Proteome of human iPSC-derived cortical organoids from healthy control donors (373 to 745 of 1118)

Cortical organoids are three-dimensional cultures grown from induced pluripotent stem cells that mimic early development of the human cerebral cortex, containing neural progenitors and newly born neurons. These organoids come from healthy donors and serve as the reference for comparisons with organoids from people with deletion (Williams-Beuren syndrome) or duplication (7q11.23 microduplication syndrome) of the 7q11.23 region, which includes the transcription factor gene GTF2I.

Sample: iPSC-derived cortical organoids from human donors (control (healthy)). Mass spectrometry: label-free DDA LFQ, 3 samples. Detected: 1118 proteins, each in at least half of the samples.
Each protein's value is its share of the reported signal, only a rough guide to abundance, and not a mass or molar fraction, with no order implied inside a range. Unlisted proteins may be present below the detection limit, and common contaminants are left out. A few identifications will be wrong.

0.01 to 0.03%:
4-aminobutyrate aminotransferase, mitochondrial (ABAT); Cytosolic acyl coenzyme A thioester hydrolase (ACOT7); Low molecular weight phosphotyrosine protein phosphatase (ACP1); Alpha-centractin (ACTR1A); Actin-related protein 3 (ACTR3); Adenylate kinase isoenzyme 1 (AK1); Adenylate kinase 2, mitochondrial (AK2); GTP:AMP phosphotransferase AK3, mitochondrial (AK3); A-kinase anchor protein 12 (AKAP12); Aldo-keto reductase family 1 member B1 (AKR1B1); Aldehyde dehydrogenase, mitochondrial (ALDH2); Fructose-bisphosphate aldolase C (ALDOC); Acidic leucine-rich nuclear phosphoprotein 32 family member E (ANP32E); Annexin A1 (ANXA1); Annexin A2 (ANXA2/ANXA2P2); AP-1 complex subunit beta-1 (AP1B1); Apoptosis inhibitor 5 (API5); Adipocyte plasma membrane-associated protein (APMAP); ADP-ribosylation factor 4 (ARF4); ADP-ribosylation factor-like protein 3 (ARL3); Bifunctional purine biosynthesis protein ATIC (ATIC); Sodium/potassium-transporting ATPase subunit beta-1 (ATP1B1); ATP synthase F(0) complex subunit e, mitochondrial (ATP5ME); ATP synthase peripheral stalk subunit F6, mitochondrial (ATP5PF); ATP synthase peripheral stalk subunit OSCP, mitochondrial (ATP5PO); V-type proton ATPase catalytic subunit A (ATP6V1A).
Ataxin-10 (ATXN10); Branched-chain-amino-acid aminotransferase, cytosolic (BCAT1); Basigin (BSG); Transcription factor BTF3 homolog 4 (BTF3L4); Carbonic anhydrase 2 (CA2); Calcyclin-binding protein (CACYBP); Caprin-1 (CAPRIN1); F-actin-capping protein subunit alpha-2 (CAPZA2); F-actin-capping protein subunit beta (CAPZB); Calcium-regulated heat-stable protein 1 (CARHSP1); Chromobox protein homolog 1 (CBX1); Chromobox protein homolog 3 (CBX3); Cell cycle and apoptosis regulator protein 2 (CCAR2); CD63 antigen (CD63); Cadherin-2 (CDH2); Centromere protein V (CENPV); Charged multivesicular body protein 4b (CHMP4B); Chloride intracellular channel protein 4 (CLIC4); Clathrin light chain A (CLTA); Cytosolic non-specific dipeptidase (CNDP2); Ciliary neurotrophic factor receptor subunit alpha (CNTFR); Centriolin (CNTRL); COP9 signalosome complex subunit 3 (COPS3); COP9 signalosome complex subunit 8 (COPS8); Coronin-1C (CORO1C); Coactosin-like protein (COTL1).
Cytochrome c oxidase subunit 5A, mitochondrial (COX5A); Copine-1 (CPNE1); Cleavage and polyadenylation specificity factor subunit 6 (CPSF6); Citrate synthase, mitochondrial (CS); Casein kinase II subunit beta (CSNK2B); Cystatin-B (CSTB); Catenin alpha-1 (CTNNA1); Cathepsin D (CTSD); Protein CutA (CUTA); NADH-cytochrome b5 reductase 3 (CYB5R3); Dynactin subunit 1 (DCTN1); N(G),N(G)-dimethylarginine dimethylaminohydrolase 1 (DDAH1); DNA damage-binding protein 1 (DDB1); Probable ATP-dependent RNA helicase DDX5 (DDX5); ATP-dependent RNA helicase DHX15 (DHX15); DnaJ homolog subfamily A member 1 (DNAJA1); Dihydropyrimidinase-related protein 4 (DPYSL4); Destrin (DSTN); Cytoplasmic dynein 1 intermediate chain 2 (DYNC1I2); Dynein light chain 2, cytoplasmic (DYNLL2); Dynein light chain roadblock-type 1 (DYNLRB1/DYNLRB2); Dynein light chain Tctex-type 1 (DYNLT1); Enoyl-CoA hydratase, mitochondrial (ECHS1); 116 kDa U5 small nuclear ribonucleoprotein component (EFTUD2); Eukaryotic translation initiation factor 1 (EIF1); Eukaryotic translation initiation factor 2 subunit 1 (EIF2S1).
Eukaryotic translation initiation factor 3 subunit A (EIF3A); Eukaryotic translation initiation factor 3 subunit J (EIF3J); Eukaryotic initiation factor 4A-III (EIF4A3); Eukaryotic translation initiation factor 4H (EIF4H); Eukaryotic translation initiation factor 6 (EIF6); Elongin-B (ELOB); Bifunctional glutamate/proline--tRNA ligase (EPRS1); Erlin-2 (ERLIN2); Endoplasmic reticulum resident protein 44 (ERP44); Electron transfer flavoprotein subunit alpha, mitochondrial (ETFA); Exosome complex component 10 (EXOSC10); Ezrin (EZR); Protein FAM98B (FAM98B); Farnesyl pyrophosphate synthase (FDPS); Fumarate hydratase, mitochondrial (FH); Peptidyl-prolyl cis-trans isomerase FKBP1A (FKBP1A); Filamin-B (FLNB); Fibronectin (FN1); Ferritin light chain (FTL); Ras GTPase-activating protein-binding protein 1 (G3BP1); Trifunctional purine biosynthetic protein adenosine-3 (GART); Gamma-glutamyl hydrolase (GGH); Glycine dehydrogenase (decarboxylating), mitochondrial (GLDC); Glutamate dehydrogenase 1, mitochondrial (GLUD1/GLUD2); N-acetylglucosamine-6-sulfatase (GNS); Aspartate aminotransferase, mitochondrial (GOT2).
Glyoxylate reductase/hydroxypyruvate reductase (GRHPR); Gelsolin (GSN); Histone H3-7 (H3-7); Histone H3.1 (H3C1/H3-4/H3-5); High mobility group protein HMG-I/HMG-Y (HMGA1); High mobility group protein B3 (HMGB3); Non-histone chromosomal protein HMG-14 (HMGN1); Heterogeneous nuclear ribonucleoprotein A0 (HNRNPA0); Heterogeneous nuclear ribonucleoprotein D-like (HNRNPDL); Heterogeneous nuclear ribonucleoprotein U-like protein 1 (HNRNPUL1); Heat shock factor-binding protein 1 (HSBP1); 3-hydroxyacyl-CoA dehydrogenase type-2 (HSD17B10); Putative heat shock protein HSP 90-beta 4 (HSP90AB4P); E3 ubiquitin-protein ligase HUWE1 (HUWE1); Isopentenyl-diphosphate Delta-isomerase 1 (IDI1); MICOS complex subunit MIC60 (IMMT); Inosine-5'-monophosphate dehydrogenase 2 (IMPDH2); Inositol-3-phosphate synthase 1 (ISYNA1); Katanin p60 ATPase-containing subunit A-like 2 (KATNAL2); Lysosome-associated membrane glycoprotein 1 (LAMP1); Lysosome-associated membrane glycoprotein 2 (LAMP2); LIM and SH3 domain protein 1 (LASP1); Vesicular integral-membrane protein VIP36 (LMAN2); Leucine-rich repeat-containing protein 47 (LRRC47); Leucine-rich repeat-containing protein 59 (LRRC59); U6 snRNA-associated Sm-like protein LSm3 (LSM3).
U6 snRNA-associated Sm-like protein LSm8 (LSM8); Putative RNA-binding protein Luc7-like 2 (LUC7L2); Core histone macro-H2A.2 (MACROH2A2); Protein mago nashi homolog 2 (MAGOHB); Microtubule-associated protein 4 (MAP4); Microtubule-associated protein tau (MAPT); DNA replication licensing factor MCM3 (MCM3); RNA-binding protein Musashi homolog 1 (MSI1); C-1-tetrahydrofolate synthase, cytoplasmic (MTHFD1); Myotrophin (MTPN); Nascent polypeptide-associated complex subunit alpha (NACA); Alpha-soluble NSF attachment protein (NAPA); Asparagine--tRNA ligase, cytoplasmic (NARS1); Neurocalcin-delta (NCALD); Puromycin-sensitive aminopeptidase (NPEPPS); Vesicle-fusing ATPase (NSF); NSFL1 cofactor p47 (NSFL1C); Nuclear migration protein nudC (NUDC); ADP-sugar pyrophosphatase (NUDT5); Protein O-GlcNAcase (OGA); Obg-like ATPase 1 (OLA1); Serine/threonine-protein kinase OSR1 (OXSR1); Prolyl 4-hydroxylase subunit alpha-1 (P4HA1); Platelet-activating factor acetylhydrolase IB subunit beta (PAFAH1B1); Serine/threonine-protein kinase PAK 2 (PAK2); Protein-L-isoaspartate(D-aspartate) O-methyltransferase (PCMT1).
Prenylcysteine oxidase 1 (PCYOX1); 28 kDa heat- and acid-stable phosphoprotein (PDAP1); Prefoldin subunit 2 (PFDN2); Prefoldin subunit 5 (PFDN5); 6-phosphogluconolactonase (PGLS); Prohibitin-2 (PHB2); Perilipin-3 (PLIN3); Plexin-A1 (PLXNA1); Peptidyl-prolyl cis-trans isomerase B (PPIB); Serine/threonine-protein phosphatase PP1-beta catalytic subunit (PPP1CB); Peroxiredoxin-4 (PRDX4); Pre-mRNA-processing factor 19 (PRPF19); Pre-mRNA-processing-splicing factor 8 (PRPF8); PC4 and SFRS1-interacting protein (PSIP1); Proteasome subunit alpha type-1 (PSMA1); Proteasome subunit alpha type-4 (PSMA4); Proteasome subunit beta type-1 (PSMB1); Proteasome subunit beta type-2 (PSMB2); Proteasome subunit beta type-5 (PSMB5); Proteasome subunit beta type-6 (PSMB6); 26S proteasome regulatory subunit 4 (PSMC1); 26S proteasome regulatory subunit 7 (PSMC2); 26S proteasome regulatory subunit 6B (PSMC4); 26S proteasome regulatory subunit 8 (PSMC5); 26S proteasome regulatory subunit 10B (PSMC6); 26S proteasome non-ATPase regulatory subunit 11 (PSMD11).
26S proteasome non-ATPase regulatory subunit 13 (PSMD13); 26S proteasome non-ATPase regulatory subunit 14 (PSMD14); 26S proteasome non-ATPase regulatory subunit 2 (PSMD2); 26S proteasome non-ATPase regulatory subunit 3 (PSMD3); 26S proteasome non-ATPase regulatory subunit 8 (PSMD8); Proteasome activator complex subunit 1 (PSME1); Paraspeckle component 1 (PSPC1); Polypyrimidine tract-binding protein 2 (PTBP2); Poly(U)-binding-splicing factor PUF60 (PUF60); Glycogen phosphorylase, brain form (PYGB); KH domain-containing RNA-binding protein QKI (QKI); Ras-related protein Rab-10 (RAB10); Ras-related protein Rab-2A (RAB2A); Ras-related protein Rab-5C (RAB5C); Ras-related protein Rab-6A (RAB6A); Ras-related protein Rap-1b (RAP1B/RAP1BL); RNA-binding protein 8A (RBM8A); Retinol-binding protein 1 (RBP1); Radixin (RDX); Transforming protein RhoA (RHOA); Ribonuclease inhibitor (RNH1); Replication protein A 14 kDa subunit (RPA3); Large ribosomal subunit protein uL1 (RPL10A); Large ribosomal subunit protein uL11 (RPL12); Large ribosomal subunit protein eL13 (RPL13); Large ribosomal subunit protein uL13 (RPL13A/RPL13AP3).
Large ribosomal subunit protein eL14 (RPL14); Large ribosomal subunit protein eL15 (RPL15); Large ribosomal subunit protein uL22 (RPL17); Large ribosomal subunit protein eL22 (RPL22); Large ribosomal subunit protein uL23 (RPL23A); Large ribosomal subunit protein uL24 (RPL26/RPL26L1); Large ribosomal subunit protein uL15 (RPL27A); Large ribosomal subunit protein eL28 (RPL28); Large ribosomal subunit protein eL34 (RPL34); Large ribosomal subunit protein eL38 (RPL38); Large ribosomal subunit protein uL6 (RPL9); Dolichyl-diphosphooligosaccharide--protein glycosyltransferase subunit 2 (RPN2); Small ribosomal subunit protein eS10 (RPS10-NUDT3); Small ribosomal subunit protein eS12 (RPS12); Small ribosomal subunit protein uS11 (RPS14); 40S ribosomal protein S15a (RPS15A); Small ribosomal subunit protein eS17 (RPS17); Small ribosomal subunit protein eS21 (RPS21); Small ribosomal subunit protein uS12 (RPS23); Small ribosomal subunit protein eS24 (RPS24); Small ribosomal subunit protein eS26 (RPS26/RPS26P11); Small ribosomal subunit protein eS27 (RPS27); Small ribosomal subunit protein eS28 (RPS28); Small ribosomal subunit protein uS7 (RPS5); Small ribosomal subunit protein eS6 (RPS6); Reticulon-1 (RTN1).
RNA transcription, translation and transport factor protein (RTRAF); SUMO-activating enzyme subunit 1 (SAE1); Small COPII coat GTPase SAR1A (SAR1A); SAP domain-containing ribonucleoprotein (SARNP); Lysosome membrane protein 2 (SCARB2); Sterol carrier protein 2 (SCP2); Septin-11 (SEPTIN11); Septin-9 (SEPTIN9); SERPINE1 mRNA-binding protein 1 (SERBP1); Splicing factor 3A subunit 3 (SF3A3); Splicing factor 3B subunit 1 (SF3B1); Splicing factor 3B subunit 2 (SF3B2); Splicing factor 3B subunit 4 (SF3B4); Sideroflexin-1 (SFXN1); Small glutamine-rich tetratricopeptide repeat-containing protein alpha (SGTA); Adapter SH3BGRL (SH3BGRL); SH3 domain-binding glutamic acid-rich-like protein 3 (SH3BGRL3); S-phase kinase-associated protein 1 (SKP1); Solute carrier family 25 member 3 (SLC25A3); Solute carrier family 2, facilitated glucose transporter member 1 (SLC2A1); Amino acid transporter heavy chain SLC3A2 (SLC3A2); Choline transporter-like protein 2 (SLC44A2); SWI/SNF related BAF chromatin remodeling complex subunit C2 (SMARCC2); U5 small nuclear ribonucleoprotein 200 kDa helicase (SNRNP200); Superoxide dismutase [Mn], mitochondrial (SOD2); Signal recognition particle 14 kDa protein (SRP14).
Signal recognition particle 9 kDa protein (SRP9); Serrate RNA effector molecule homolog (SRRT); Serine/arginine-rich splicing factor 10 (SRSF10); Serine/arginine-rich splicing factor 2 (SRSF2); Serine/arginine-rich splicing factor 7 (SRSF7); Single-stranded DNA-binding protein, mitochondrial (SSBP1); FACT complex subunit SSRP1 (SSRP1); Serine-threonine kinase receptor-associated protein (STRAP); Protein SGT1 homolog (SUGT1); FACT complex subunit SPT16 (SUPT16H); Thyroid hormone receptor-associated protein 3 (THRAP3); Transmembrane emp24 domain-containing protein 10 (TMED10); Transmembrane emp24 domain-containing protein 7 (TMED7); Transmembrane emp24 domain-containing protein 9 (TMED9); Thioredoxin-related transmembrane protein 1 (TMX1); Transportin-1 (TNPO1); DNA topoisomerase 2-beta (TOP2B); Nucleoprotein TPR (TPR); Translationally-controlled tumor protein (TPT1); Translin (TSN); Tubulin beta-4A chain (TUBB4A); Thioredoxin domain-containing protein 17 (TXNDC17); Splicing factor U2AF 35 kDa subunit (U2AF1); Splicing factor U2AF 65 kDa subunit (U2AF2); Uveal autoantigen with coiled-coil domains and ankyrin repeats (UACA); SUMO-activating enzyme subunit 2 (UBA2).
SUMO-conjugating enzyme UBC9 (UBE2I); Ubiquitin-fold modifier 1 (UFM1); UDP-glucose 6-dehydrogenase (UGDH); Cytochrome b-c1 complex subunit 1, mitochondrial (UQCRC1); Ubiquitin carboxyl-terminal hydrolase 14 (USP14); Vesicle-associated membrane protein-associated protein A (VAPA); Prefoldin subunit 3 (VBP1); Non-selective voltage-gated ion channel VDAC3 (VDAC3); Vacuolar protein sorting-associated protein VTA1 homolog (VTA1); WD repeat-containing protein 1 (WDR1); Exportin-1 (XPO1); Synaptobrevin homolog YKT6 (YKT6).

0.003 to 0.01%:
Actin-related protein 2 (ACTR2); AP-2 complex subunit beta (AP2B1); Sodium/potassium-transporting ATPase subunit beta-3 (ATP1B3); V-type proton ATPase subunit B, brain isoform (ATP6V1B2); V-type proton ATPase subunit E 1 (ATP6V1E1/ATP6V1E2); Mitotic checkpoint protein BUB3 (BUB3); Multifunctional protein CAD (CAD); Hsp90 co-chaperone Cdc37 (CDC37); UMP-CMP kinase (CMPK1); COP9 signalosome complex subunit 4 (COPS4); COP9 signalosome complex subunit 5 (COPS5); Cytochrome c oxidase subunit 5B, mitochondrial (COX5B); Cysteine-rich protein 2 (CRIP2); Crk-like protein (CRKL); Catenin delta-1 (CTNND1); Acyl-CoA-binding protein (DBI).
ATP-dependent RNA helicase DDX3X (DDX3X); Eukaryotic translation initiation factor 4E (EIF4E); Eukaryotic translation initiation factor 5 (EIF5); Glutamine amidotransferase-like class 1 domain-containing protein 3, mitochondrial (GATD3); GMP synthase [glutamine-hydrolyzing] (GMPS); Aspartate aminotransferase, cytoplasmic (GOT1); Glypican-1 (GPC1); Glutathione reductase, mitochondrial (GSR); General transcription factor II-I (GTF2I); Very-long-chain (3R)-3-hydroxyacyl-CoA dehydratase 3 (HACD3); Beta-hexosaminidase subunit beta (HEXB); Heterogeneous nuclear ribonucleoprotein F (HNRNPF); Isoleucine--tRNA ligase, cytoplasmic (IARS1); Importin-9 (IPO9); Immunity-related GTPase family Q protein (IRGQ); IST1 homolog (IST1).
Jupiter microtubule associated homolog 2 (JPT2); Kinesin light chain 4 (KLC4); Leucine--tRNA ligase, cytoplasmic (LARS1); U6 snRNA-associated Sm-like protein LSm6 (LSM6); Mitogen-activated protein kinase 1 (MAPK1); Methionine--tRNA ligase, cytoplasmic (MARS1); S-adenosylmethionine synthase isoform type-2 (MAT2A); Nucleobindin-1 (NUCB1); Programmed cell death protein 5 (PDCD5); Programmed cell death protein 6 (PDCD6); Programmed cell death 6-interacting protein (PDCD6IP); Pyridoxal kinase (PDXK); Prefoldin subunit 6 (PFDN6); ATP-dependent 6-phosphofructokinase, muscle type (PFKM); Protein phosphatase 1G (PPM1G); Protein arginine N-methyltransferase 1 (PRMT1).
Ribose-phosphate pyrophosphokinase 1 (PRPS1); Peroxiredoxin-like 2A (PRXL2A); 26S proteasome non-ATPase regulatory subunit 4 (PSMD4); Ras-related C3 botulinum toxin substrate 1 (RAC1/RAC2); RALY heterogeneous nuclear ribonucleoprotein (RALY); RNA-binding protein with serine-rich domain 1 (RNPS1); Large ribosomal subunit protein eL19 (RPL19); Large ribosomal subunit protein eL27 (RPL27); Large ribosomal subunit protein uL29 (RPL35); Ribonucleoside-diphosphate reductase large subunit (RRM1); Protein RUFY3 (RUFY3); Protein S100-A13 (S100A13); Protein transport protein Sec61 subunit beta (SEC61B); Structural maintenance of chromosomes protein 1A (SMC1A); Spermine synthase (SMS); U1 small nuclear ribonucleoprotein 70 kDa (SNRNP70).
U2 small nuclear ribonucleoprotein A' (SNRPA1); Small nuclear ribonucleoprotein Sm D1 (SNRPD1); Small nuclear ribonucleoprotein Sm D2 (SNRPD2); Sorting nexin-2 (SNX2); Transmembrane emp24 domain-containing protein 4 (TMED4); Transformer-2 protein homolog beta (TRA2B); Thioredoxin domain-containing protein 12 (TXNDC12); Thioredoxin domain-containing protein 5 (TXNDC5); Thioredoxin-like protein 1 (TXNL1); Cytochrome b-c1 complex subunit 2, mitochondrial (UQCRC2); Vacuolar protein sorting-associated protein 35 (VPS35).